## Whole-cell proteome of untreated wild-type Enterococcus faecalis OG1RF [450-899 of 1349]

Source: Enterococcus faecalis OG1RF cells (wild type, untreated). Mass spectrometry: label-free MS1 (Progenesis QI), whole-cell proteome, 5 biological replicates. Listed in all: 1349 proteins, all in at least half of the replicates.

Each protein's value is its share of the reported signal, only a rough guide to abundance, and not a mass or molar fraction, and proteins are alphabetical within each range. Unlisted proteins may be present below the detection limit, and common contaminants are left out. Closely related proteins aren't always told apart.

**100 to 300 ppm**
* AEA92695.1, single-stranded DNA-binding protein
* AEA92715.1, endoribonuclease L-PSP
* AEA92727.1, PIN domain protein
* AEA92733.1, RNA methyltransferase
* AEA92772.1, diacylglycerol kinase catalytic domain protein
* AEA92786.1, arginine deiminase
* AEA92804.1, lipase/acylhydrolase
* AEA92808.1, pyrimidine-nucleoside phosphorylase
* AEA92810.1, cytidine deaminase
* AEA92822.1, purine nucleoside phosphorylase
* AEA92830.1, ribose-5-phosphate isomerase
* AEA92868.1, M20D family peptidase
* AEA92870.1, ABC superfamily ATP binding cassette transporter, ABC protein
* AEA92878.1, amino acid ABC superfamily ATP binding cassette transporter, membrane protein
* AEA92890.1, heat shock protein
* AEA92897.1, chaperonin HslO
* AEA92914.1, (3R)-hydroxymyristoyl-[acyl-carrier-protein] dehydratase
* AEA92924.1, riboflavin biosynthesis protein RibD domain protein
* AEA92929.1, MerTP family copper permease, binding protein CopZ
* AEA92945.1, cysteine desulfurase
* AEA92969.1, vitamin-B12 independent methionine synthase
* AEA92988.1, efflux transporter
* AEA93036.1, diaminopimelate epimerase
* AEA93040.1, LemA family protein
* AEA93081.1, glucose-1-phosphate adenylyl transferase
* AEA93084.1, lactoylglutathione lyase
* AEA93085.1, hypothetical protein OG1RF_10398
* AEA93086.1, UDP-N-acetylmuramoyl-L-alanyl-D-glutamate--L-lysine ligase
* AEA93104.1, penicillin-binding protein 2A
* AEA93111.1, hypothetical protein OG1RF_10424
* AEA93113.1, ABC superfamily ATP binding cassette transporter, ABC protein
* AEA93116.1, tRNA (guanine-N(7)-)-methyltransferase
* AEA93125.1, hemolysin
* AEA93126.1, peptide chain release factor RF3
* AEA93131.1, ATP-dependent Clp protease
* AEA93133.1, hypothetical protein OG1RF_10446
* AEA93142.1, 1-phosphofructokinase
* AEA93145.1, ATP-dependent DNA helicase PcrA
* AEA93146.1, NAD-dependent DNA ligase LigA
* AEA93151.1, lipid kinase YegS
* AEA93152.1, 23S rRNA (uracil-5-)-methyltransferase
* AEA93164.1, transposase
* AEA93166.1, sodium/dicarboxylate symporter family protein
* AEA93170.1, rhodanese family protein
* AEA93185.1, excision endonuclease subunit UvrA
* AEA93189.1, protein of hypothetical function DUF199
* AEA93200.1, cold shock protein B
* AEA93220.1, cell wall lysis protein
* AEA93227.1, oligopeptide ABC superfamily ATP binding cassette transporter, binding protein
* AEA93259.1, hypothetical protein OG1RF_10572
* AEA93262.1, exopolyphosphatase
* AEA93266.1, alanine racemase
* AEA93273.1, putative protein-tyrosine-phosphatase
* AEA93274.1, hypothetical protein OG1RF_10587
* AEA93285.1, S-adenosylmethionine:tRNA ribosyltransferase-isomerase
* AEA93287.1, putative calcium-transporting ATPase
* AEA93293.1, DNA-directed DNA polymerase I
* AEA93316.1, phosphomevalonate kinase
* AEA93350.1, dimethyladenosine transferase
* AEA93359.1, GNAT family acetyltransferase
* AEA93361.1, exopolyphosphatase
* AEA93365.1, GNAT family acetyltransferase
* AEA93366.1, hypothetical protein OG1RF_10679
* AEA93399.1, bifunctional methylenetetrahydrofolate dehydrogenase/methylenetetrahydrofolate cyclohydrolase
* AEA93404.1, arginine repressor
* AEA93411.1, penicillin-binding protein C
* AEA93413.1, UDP-N-acetylmuramoylalanine--D-glutamate ligase
* AEA93415.1, cell division protein FtsQ
* AEA93418.1, YggS family pyridoxal phosphate enzyme
* AEA93428.1, gfo/Idh/MocA family oxidoreductase
* AEA93443.1, 30S ribosomal protein S9
* AEA93459.1, cof family protein
* AEA93510.1, ATP-binding nuclease
* AEA93531.1, GAF domain protein
* AEA93554.1, integral membrane protein
* AEA93573.1, cysteine-rich domain protein
* AEA93574.1, iron-sulfur cluster-binding protein
* AEA93580.1, phenylalanyl-tRNA synthetase alpha subunit
* AEA93588.1, phosphoesterase
* AEA93599.1, M20D subfamily peptidase
* AEA93603.1, putative gamma-glutamyl-gamma-aminobutyrate hydrolase
* AEA93628.1, asparaginase
* AEA93633.1, UDP-N-acetylglucosamine 1-carboxyvinyltransferase
* AEA93647.1, HAD-superfamily subfamily IIA hydrolase
* AEA93671.1, transcriptional regulator
* AEA93672.1, acetolactate synthase
* AEA93680.1, spermidine/putrescine ABC superfamily ATP binding cassette transporter
* AEA93701.1, beta-glucosidase
* AEA93702.1, gfo/Idh/MocA family oxidoreductase
* AEA93707.1, hypothetical protein OG1RF_11020
* AEA93720.1, sulfatase domain protein
* AEA93752.1, riboflavin biosynthesis protein RibF
* AEA93770.1, YhgF like protein
* AEA93777.1, hypothetical protein OG1RF_11090
* AEA93782.1, hypothetical protein OG1RF_11095
* AEA93786.1, GntR family transcriptional regulator
* AEA93818.1, ABC superfamily ATP binding cassette transporter, ABC protein
* AEA93827.1, magnesium-importing ATPase
* AEA93836.1, dihydroxyacetone kinase
* AEA93839.1, acetyl-CoA acetyltransferase
* AEA93843.1, hypothetical protein OG1RF_11156
* AEA93847.1, thioesterase
* AEA93877.1, hypothetical protein OG1RF_11190
* AEA93883.1, ABC superfamily ATP binding cassette transporter, ABC protein
* AEA93894.1, V-type ATPase, subunit F
* AEA93896.1, proton (H+) or sodium (Na+) translocating V-type ATPase (V-ATPase), subunit K
* AEA93908.1, diaminopimelate decarboxylase
* AEA93913.1, N-6 adenine-specific DNA methylase YitW
* AEA93930.1, hypothetical protein OG1RF_11243
* AEA93940.1, peptidylprolyl isomerase
* AEA93953.1, cytidylate kinase
* AEA93976.1, DegV family protein
* AEA93983.1, dihydrofolate reductase
* AEA93986.1, protein of hypothetical function DUF896
* AEA94041.1, iron (Fe) ABC superfamily ATP binding cassette transporter, binding protein
* AEA94066.1, short chain dehydrogenase
* AEA94090.1, short-chain dehydrogenase/reductase family oxidoreductase
* AEA94127.1, YbaK/ebsC protein
* AEA94154.1, ABC superfamily ATP binding cassette transporter, ABC protein
* AEA94159.1, cell division protein FtsX
* AEA94160.1, ABC superfamily ATP binding cassette transporter, ABC protein
* AEA94168.1, PTS family cellobiose porter, IIA component
* AEA94171.1, methionine--tRNA ligase
* AEA94187.1, SPFH domain/Band 7 family protein
* AEA94213.1, gelatinase
* AEA94253.1, 16S rRNA processing protein RimM
* AEA94261.1, hypothetical protein OG1RF_11574
* AEA94266.1, hypothetical protein OG1RF_11579
* AEA94273.1, transcriptional regulator
* AEA94308.1, NgoFVII restriction endonuclease superfamily protein
* AEA94323.1, GTP diphosphokinase
* AEA94325.1, ribosomal protein L11 methyltransferase
* AEA94332.1, adenine-specific methyltransferase
* AEA94345.1, GntR family transcriptional regulator
* AEA94346.1, FtsK/SpoIIIE family cell division protein
* AEA94360.1, tRNA (5-methylaminomethyl-2-thiouridylate)-methyltransferase
* AEA94361.1, hypothetical protein OG1RF_11674
* AEA94362.1, cysteine desulfurase
* AEA94363.1, phosphoribosyl pyrophosphate synthetase
* AEA94384.1, hypothetical protein OG1RF_11697
* AEA94385.1, protein of hypothetical function DUF147
* AEA94386.1, pyruvate:ferredoxin oxidoreductase
* AEA94393.1, group 2 glycosyl transferase
* AEA94399.1, glycerol-3-phosphate cytidylyltransferase
* AEA94401.1, group 2 glycosyl transferase
* AEA94405.1, hypothetical protein OG1RF_11718
* AEA94408.1, bacterial sugar transferase
* AEA94411.1, group 2 glycosyl transferase
* AEA94412.1, group 2 glycosyl transferase
* AEA94437.1, neutral zinc metallopeptidase
* AEA94455.1, tryptophan--tRNA ligase
* AEA94479.1, nucleoside 2-deoxyribosyltransferase superfamily protein
* AEA94480.1, chaperone protein ClpB
* AEA94482.1, adenylosuccinate lyase
* AEA94485.1, xanthine phosphoribosyltransferase
* AEA94493.1, aspartate transaminase
* AEA94494.1, peptidase propeptide and YPEB domain protein
* AEA94506.1, RIP metalloprotease RseP
* AEA94515.1, iron-sulfur ABC superfamily ATP binding cassette transporter, membrane protein
* AEA94529.1, GTP-binding protein Era
* AEA94531.1, putative metalloprotease
* AEA94532.1, metal-dependent phosphohydrolase
* AEA94533.1, PhoH family protein
* AEA94537.1, protein of hypothetical function DUF299
* AEA94538.1, homoserine kinase
* AEA94540.1, homoserine dehydrogenase
* AEA94542.1, putative pyrroline-5-carboxylate reductase
* AEA94551.1, phosphoglycerate mutase
* AEA94556.1, PTS system, IIA component
* AEA94563.1, 2-dehydropantoate 2-reductase
* AEA94580.1, inositol-phosphate phosphatase
* AEA94594.1, penicillin-binding protein 4
* AEA94602.1, di-trans,poly-cis-decaprenylcistransferase
* AEA94607.1, arsenate reductase
* AEA94623.1, thymidine kinase
* AEA94652.1, glutamine amidotransferase domain protein
* AEA94653.1, purine nucleosidase
* AEA94674.1, ATP synthase F1 sector gamma subunit
* AEA94676.1, ATP synthase F1 sector delta subunit
* AEA94681.1, ribonuclease R
* AEA94697.1, CoA-binding domain protein
* AEA94698.1, ABC superfamily ATP binding cassette transporter, ABC protein
* AEA94702.1, hypothetical protein OG1RF_12015
* AEA94717.1, beta-lactam resistance factor
* AEA94721.1, phosphoglycerate mutase
* AEA94722.1, RNA methyltransferase
* AEA94724.1, copper homeostasis protein CutC
* AEA94735.1, tryptophan--tRNA ligase
* AEA94747.1, acyltransferase
* AEA94753.1, hypothetical protein OG1RF_12066
* AEA94784.1, UDP-N-acetylmuramate dehydrogenase
* AEA94796.1, D-alanyl-lipoteichoic acid biosynthesis protein DltD
* AEA94809.1, stage 0 sporulation protein YaaT
* AEA94812.1, thymidylate kinase
* AEA94843.1, hypothetical protein OG1RF_12156
* AEA94846.1, threonine--tRNA ligase
* AEA94847.1, 4-oxalocrotonate tautomerase
* AEA94851.1, ErfK/YbiS/YcfS/YnhG family protein
* AEA94862.1, RNA-binding protein
* AEA94864.1, HAD superfamily phosphatase
* AEA94866.1, acetyl-coA carboxylase carboxyl transferase subunit beta
* AEA94873.1, enoyl-(acyl-carrier-protein) reductase II
* AEA94894.1, ABC superfamily ATP binding cassette transporter, ABC protein
* AEA94896.1, hypothetical protein OG1RF_12209
* AEA94904.1, UDP-N-acetylglucosamine 2-epimerase
* AEA94914.1, HAD superfamily hydrolase
* AEA94920.1, CoA-binding domain protein
* AEA94951.1, phosphoglycerate mutase
* AEA94994.1, universal stress protein
* AEA95014.1, sortase SrtA
* AEA95026.1, formate/nitrite transporter
* AEA95034.1, hypothetical protein OG1RF_12347
* AEA95042.1, hypothetical protein OG1RF_12355
* AEA95052.1, ribonuclease III
* AEA95054.1, ABC superfamily ATP binding cassette transporter, ABC protein
* AEA95058.1, acyl carrier protein
* AEA95073.1, ribosomal RNA small subunit methyltransferase B
* AEA95078.1, guanylate kinase
* AEA95104.1, hypothetical protein OG1RF_12417
* AEA95106.1, peptidase M16 inactive domain protein
* AEA95132.1, hypothetical protein OG1RF_12445
* AEA95168.1, choline binding protein
* AEA95204.1, 2-amino-4-hydroxy-6-hydroxymethyldihydropteridine diphosphokinase
* AEA95210.1, hydantoinase/oxoprolinase
* AEA95227.1, hypothetical protein OG1RF_12540
* AEA95230.1, plasmid partition ParB protein
* AEA95243.1, tRNA uridine 5-carboxymethylaminomethyl modification enzyme GidA
* AEA95244.1, tRNA modification GTPase TrmE
* AEA95262.1, RNA-binding protein
* AEA95263.1, stage III sporulation protein J

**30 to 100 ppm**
* AEA92688.1
* AEA92699.1, replicative DNA helicase DnaB
* AEA92704.1, transcriptional regulatory protein LevR
* AEA92724.1, glutamate 5-kinase
* AEA92726.1, DNA repair protein RadA
* AEA92728.1, 2-C-methyl-D-erythritol 2,4-cyclodiphosphate synthase
* AEA92737.1, 4-diphosphocytidyl-2-C-methyl-D-erythritol kinase
* AEA92747.1, crossover junction ATP-dependent DNA helicase RuvA
* AEA92753.1, crp/Fnr family transcriptional regulator
* AEA92755.1, 3-oxoacyl-[acyl-carrier-protein] reductase
* AEA92756.1, hypothetical protein OG1RF_10069
* AEA92762.1, hypothetical protein OG1RF_10075
* AEA92778.1, hypothetical protein OG1RF_10091
* AEA92805.1, methyltransferase domain protein
* AEA92806.1, adenosine deaminase
* AEA92858.1, preprotein translocase subunit SecY
* AEA92869.1, ABC superfamily ATP binding cassette transporter, ABC protein
* AEA92873.1, protein of hypothetical function DUF74
* AEA92877.1, ABC superfamily ATP binding cassette transporter, ABC protein
* AEA92887.1, aminoacyl-tRNA hydrolase
* AEA92888.1, transcription-repair coupling factor
* AEA92898.1, tRNA-dihydrouridine synthase
* AEA92919.1, cysteine synthase
* AEA92934.1, lactoylglutathione lyase
* AEA92939.1, acyl-ACP family thioesterase
* AEA92940.1, protein of hypothetical function DUF72
* AEA92968.1, secreted antigen
* AEA92977.1, nitroreductase
* AEA92990.1, ABC superfamily ATP binding cassette transporter, membrane protein
* AEA92993.1, hypothetical protein OG1RF_10306
* AEA93020.1, 2-succinyl-5-enolpyruvyl-6-hydroxy-3-cyclohexene-1-carboxylate synthase
* AEA93037.1, transcriptional regulator
* AEA93051.1, cardiolipin synthetase
* AEA93054.1, decarboxylase
* AEA93073.1, nitroreductase
* AEA93076.1, Xaa-Pro aminopeptidase
* AEA93083.1, hypothetical protein OG1RF_10396
* AEA93123.1, GNAT family acetyltransferase
* AEA93129.1, putative lipoprotein
* AEA93140.1, hypothetical protein OG1RF_10453
* AEA93160.1, amidase
* AEA93162.1, deoxynucleoside kinase
* AEA93188.1, protein of hypothetical function UPF0052 and CofD
* AEA93193.1, hypothetical protein OG1RF_10506
* AEA93198.1, glycerophosphoryl diester phosphodiesterase
* AEA93208.1, ABC superfamily ATP binding cassette transporter, membrane protein
* AEA93218.1, hypothetical protein OG1RF_10531
* AEA93241.1, HAD-superfamily hydrolase
* AEA93243.1, uridine kinase
* AEA93267.1, PemK family transcriptional regulator
* AEA93275.1, phage infection protein
* AEA93294.1, DNA-formamidopyrimidine glycosylase
* AEA93296.1, transcriptional regulator NrdR
* AEA93298.1, primosomal protein DnaI
* AEA93303.1, cellulose synthase catalytic subunit
* AEA93308.1, amino acid ABC superfamily ATP binding cassette transporter, membrane protein
* AEA93317.1, diphosphomevalonate decarboxylase
* AEA93333.1, GNAT family acetyltransferase
* AEA93340.1, response regulator
* AEA93352.1, ABC superfamily ATP binding cassette transporter, ABC protein
* AEA93353.1, methylglyoxal synthase
* AEA93357.1, hypothetical protein OG1RF_10670
* AEA93364.1, ATP/GTP hydrolase
* AEA93400.1, exodeoxyribonuclease VII large subunit
* AEA93402.1, geranyltranstransferase
* AEA93403.1, hemolysin A
* AEA93409.1, S-adenosyl-methyltransferase MraW
* AEA93410.1, cell division protein
* AEA93414.1, UDP-N-acetylglucosamine--N-acetylmuramyl-(pentapeptide) pyrophosphoryl-undecaprenol N-acetylglucosamine transferase
* AEA93419.1, hypothetical protein OG1RF_10732
* AEA93425.1, iron-dependent repressor
* AEA93447.1, Lysyl-tRNA synthetase (class II)
* AEA93456.1, nucleoside diphosphate kinase
* AEA93467.1, nucleic acid-binding protein
* AEA93482.1, hypothetical protein OG1RF_10795
* AEA93484.1, DNA repair protein RecN
* AEA93491.1, ATP-binding protein
* AEA93575.1, YkgG family protein
* AEA93578.1, ATP-dependent nuclease subunit A
* AEA93579.1, transcriptional regulator
* AEA93586.1, glutamate racemase
* AEA93604.1, lactoylglutathione lyase
* AEA93605.1, MutT/NUDIX family protein
* AEA93618.1, putative DNA replication protein DnaD
* AEA93619.1, endonuclease III
* AEA93631.1, YitT family protein
* AEA93638.1, fructokinase
* AEA93646.1, hypothetical protein OG1RF_10959
* AEA93649.1, hypothetical protein OG1RF_10962
* AEA93654.1, hypothetical protein OG1RF_10967
* AEA93685.1, NADPH-dependent FMN reductase domain protein
* AEA93686.1, NADPH-dependent FMN reductase domain protein
* AEA93706.1, fibronectin binding protein A
* AEA93709.1, ABC superfamily ATP binding cassette transporter, binding protein
* AEA93721.1, methyltransferase
* AEA93729.1, ribosomal protein L7/L12
* AEA93774.1, cro/CI family transcriptional regulator
* AEA93783.1, hypothetical protein OG1RF_11096
* AEA93785.1
* AEA93837.1, hypothetical protein OG1RF_11150
* AEA93855.1, SAM-dependent methyltransferase
* AEA93881.1, excision endonuclease subunit UvrC
* AEA93884.1, ABC superfamily ATP binding cassette transporter, membrane protein
* AEA93897.1, proton (H+) or sodium (Na+) translocating V-type ATPase (V-ATPase), subunit E
* AEA93898.1, proton (H+) or sodium (Na+) translocating V-type ATPase (V-ATPase), subunit C
* AEA93902.1, V-type ATP synthase subunit D
* AEA93918.1, PTS family glucose porter, IICBA component
* AEA93932.1, ferric uptake regulation protein
* AEA93961.1, MazG family protein
* AEA93962.1, dihydrodipicolinate reductase
* AEA93974.1, prephenate dehydratase
* AEA93981.1, ABC superfamily ATP binding cassette transporter, ABC protein
* AEA94046.1, ATP-dependent protease HslVU
* AEA94053.1, ribosome biogenesis GTP-binding protein YlqF
* AEA94070.1, putative NADPH:quinone reductase
* AEA94079.1, S41A family carboxy-terminal peptidase
* AEA94080.1, protein of hypothetical function DUF1250
* AEA94082.1, hypothetical protein OG1RF_11395
* AEA94088.1, single-stranded-DNA-specific exonuclease RecJ
* AEA94091.1, ribonuclease Z
* AEA94092.1, hypothetical protein OG1RF_11405
* AEA94101.1, response regulator
* AEA94106.1, conserved protein UCP028846
* AEA94108.1, LysR family transcriptional regulator
* AEA94120.1, ribosomal large subunit pseudouridine synthase D
* AEA94147.1, HPr(Ser) kinase/phosphatase
* AEA94153.1, ABC superfamily ATP binding cassette transporter, ABC protein
* AEA94161.1, peptide chain release factor RF2
* AEA94220.1, alcohol dehydrogenase
* AEA94252.1, tRNA (guanine-N(1)-)-methyltransferase
* AEA94282.1, hypothetical protein OG1RF_11595
* AEA94326.1, hypothetical protein OG1RF_11639
* AEA94342.1, cfr family radical SAM enzyme
* AEA94343.1, ABC superfamily ATP binding cassette transporter, permease protein
* AEA94349.1, putative trans-hexaprenyltranstransferase
* AEA94355.1, DNA topoisomerase TopB
* AEA94381.1, ABC superfamily ATP binding cassette transporter, ABC protein
* AEA94397.1, O-antigen polymerase
* AEA94398.1, CDP-glycerol:poly(glycerophosphate) glycerophosphotransferase
* AEA94402.1, glycosyltransferase
* AEA94407.1, group 2 glycosyl transferase
* AEA94410.1, brp/Blh family beta-carotene 15,15'-monooxygenase
* AEA94413.1, ABC superfamily ATP binding cassette transporter, ABC protein
* AEA94430.1, TetR family transcriptional regulator
* AEA94438.1, hypothetical protein OG1RF_11751
* AEA94453.1, multidrug ABC superfamily ATP binding cassette transporter, ABC protein
* AEA94483.1, phosphoribosylaminoimidazole carboxylase ATPase subunit PurK
* AEA94486.1, TIM-barrel fold family protein
* AEA94489.1, hypothetical protein OG1RF_11802
* AEA94491.1, gfo/Idh/MocA family oxidoreductase
* AEA94498.1, DNA polymerase III PolC
* AEA94547.1, GMP reductase
* AEA94552.1, RpiR family phosphosugar-binding transcriptional regulator
* AEA94569.1, PDZ domain protein
* AEA94570.1, pantetheine-phosphate adenylyltransferase
* AEA94571.1, RsmD family RNA methyltransferase
* AEA94577.1, hypothetical protein OG1RF_11890
* AEA94590.1, O-sialoglycoprotein endopeptidase
* AEA94593.1, universal bacterial protein YeaZ
* AEA94596.1, hypothetical protein OG1RF_11909
* AEA94605.1, ABC superfamily ATP binding cassette transporter, ABC protein
* AEA94650.1, putative transcriptional regulator
* AEA94651.1, UDP-N-acetylmuramoylalanyl-D-glutamate--2,6-diaminopimelate ligase
* AEA94682.1, lipase/esterase Est
* AEA94683.1, preprotein translocase subunit SecG
* AEA94699.1, GntR family transcriptional regulator
* AEA94707.1, hypothetical protein OG1RF_12020
* AEA94711.1, spermidine/putrescine ABC superfamily ATP binding cassette transporter, ABC protein
* AEA94713.1, alcohol dehydrogenase
* AEA94714.1, phosphopantothenate-cysteine ligase
* AEA94733.1, adapter protein MecA
* AEA94752.1, ADP-ribose diphosphatase
* AEA94755.1, MutT/NUDIX family protein
* AEA94761.1, 23S rRNA (uracil-5-)-methyltransferase
* AEA94773.1, L-serine dehydratase
* AEA94776.1, oligopeptide ABC superfamily ATP binding cassette transporter, binding protein
* AEA94781.1, 50S ribosomal protein L33
* AEA94797.1, D-alanine--D-alanyl carrier protein ligase subunit 2
* AEA94808.1, initiation-control protein YabA
* AEA94813.1, recombination protein R
* AEA94828.1, galactose-1-phosphate uridylyltransferase
* AEA94876.1, MarR family transcriptional regulator
* AEA94879.1, group 1 glycosyl transferase
* AEA94880.1, group 1 glycosyl transferase
* AEA94882.1, hypothetical protein OG1RF_12195
* AEA94889.1, 5'-nucleotidase
* AEA94895.1, group 2 glycosyl transferase
* AEA94898.1, DNA-binding response regulator
* AEA94907.1, multidrug ABC superfamily ATP binding cassette transporter, ABC protein
* AEA94910.1, hypothetical protein OG1RF_12223
* AEA94925.1, NCS2 family xanthine/uracil permease family protein
* AEA94941.1, amidinotransferase
* AEA94944.1, 4-hydroxy-2-oxoglutarate aldolase
* AEA94971.1, sulfate transporter/STAS domain protein
* AEA94995.1, thioredoxin family protein
* AEA95012.1, putative lipoprotein
* AEA95016.1, protein-tyrosine-phosphatase
* AEA95035.1, GNAT family acetyltransferase
* AEA95044.1, glutathione synthase
* AEA95046.1, YitT family protein
* AEA95051.1, cell division protein Smc
* AEA95055.1, oligopeptide ABC superfamily ATP binding cassette transporter, membrane protein
* AEA95075.1, formylmethionine deformylase
* AEA95076.1, DNA replication factor Y
* AEA95079.1, serine-type D-Ala-D-Ala carboxypeptidase
* AEA95082.1, hypothetical protein OG1RF_12395
* AEA95105.1, M16 family peptidase
* AEA95112.1, glycosyl hydrolase
* AEA95113.1, beta-phosphoglucomutase
* AEA95119.1, peptide-methionine (R)-S-oxide reductase
* AEA95120.1, septum formation protein Maf
* AEA95121.1, DNA mismatch repair protein HexB
* AEA95122.1, DNA mismatch repair protein MutS
* AEA95124.1, Ser/Thr protein phosphatase
* AEA95129.1, FMN reductase
* AEA95185.1, biotin--[acetyl-CoA-carboxylase] ligase
* AEA95200.1, trans-hexaprenyltranstransferase
* AEA95211.1, protein of hypothetical function DUF917
* AEA95215.1, U32 family peptidase
* AEA95218.1, transcriptional regulator CtsR